Title: MIC19 (MICOS complex subunit MIC19), Saccharomyces cerevisiae

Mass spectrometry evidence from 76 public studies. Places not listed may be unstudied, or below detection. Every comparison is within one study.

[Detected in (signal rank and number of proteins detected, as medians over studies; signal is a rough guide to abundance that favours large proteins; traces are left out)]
• colonies  rank 480 of 2500 (1 study)
• meiotic cells  rank 720 of 2600 (1 study)
• cultured cells  rank 1300 of 3400 (59 studies, middle half 930 to 1700)

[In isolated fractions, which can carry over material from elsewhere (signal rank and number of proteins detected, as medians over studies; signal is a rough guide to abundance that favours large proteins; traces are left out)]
• cultured cells, mitochondria  rank 260 of 2700 (6 studies, 130 to 600)
• cultured cells, nucleus  rank 390 of 3300 (1 study)
• cultured cells, 3,000 g pellet  rank 520 of 3900 (1 study)
• cultured cells, 1,000 g pellet  rank 570 of 3900 (1 study)

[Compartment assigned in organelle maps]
• mitochondrion  yeast cells

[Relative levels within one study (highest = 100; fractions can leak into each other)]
• fractions of cultured cells: 30 kDa filter retentate 100, 50 kDa filter retentate 59, 100 kDa filter retentate 46
• fractions of cultured cells: 3,000 g pellet 100, 1,000 g pellet 82, 6,000 g pellet 25, 12,000 g pellet 1

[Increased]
• Hsf1 depletion with Msn2/Msn4 deletion vs wild type, at 42 °C for 60 min, in Saccharomyces cerevisiae cells: 2.3x (n=3)
• ethanol vs glucose as carbon source, wild type, in Saccharomyces cerevisiae cells: 3.5x (n=4)
• oleate vs glucose as carbon source, in whole cells of Saccharomyces cerevisiae strain BY4741: 2x (n=4)

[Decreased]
• replicatively aged vs young cells, both under caloric restriction, in whole-cell extracts of Saccharomyces cerevisiae cells sorted by replicative age: 4.3x (n=3)
• Zeocin vs untreated, in wild-type cells, in chromatin fraction of alpha-factor G1-arrested Saccharomyces cerevisiae cells: 1.8x (n=3)
• 42 °C for 60 min vs 25 °C, Hsf1-depleted Msn2/4-deleted cells, in Saccharomyces cerevisiae cells: 1.9x (n=3)
• 37 °C for 60 min vs 25 °C, Hsf1-depleted Msn2/4-deleted cells, in Saccharomyces cerevisiae cells: 1.6x (n=3)
• 2 h recovery vs YPE growth, wild type, in Saccharomyces cerevisiae cells: 1.7x (n=3)
• desiccated and rehydrated soluble fraction vs total lysate, in clarified lysate of Saccharomyces cerevisiae BY4742 cells from log-phase culture: 1.9x (n=3)

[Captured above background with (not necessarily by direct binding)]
• Mic60-PA pull-down vs untagged wild-type control, in Protein A affinity purifications from Saccharomyces cerevisiae mitochondria: 21x (n=4)
• intermembrane space APEX vs no APEX, wild type, in streptavidin pull-downs of biotinylated proteins from isolated mitochondria of Saccharomyces cerevisiae: 20x (n=4)
• Aim11-HA pull-down vs empty vector, in anti-HA immunoprecipitates from isolated mitochondria of Saccharomyces cerevisiae: 5.7x (n=2)

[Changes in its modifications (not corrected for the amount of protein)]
• T67 phosphorylation (P43594): nitrogen starvation vs exponential growth, wild type, in Saccharomyces cerevisiae wild-type cells grown in synthetic dextrose complete medium: 1.7x lower (n=6)